grb2 Growth factor receptor-bound protein 2, Danio rerio [Q6PC73]

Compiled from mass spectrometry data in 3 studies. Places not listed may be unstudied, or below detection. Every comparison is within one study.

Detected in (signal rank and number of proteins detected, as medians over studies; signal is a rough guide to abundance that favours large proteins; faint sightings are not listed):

embryo — no. 1700 of 7700 (1 study)
larva — no. 1900 of 6000 (1 study)
liver — no. 2300 of 5200 (1 study)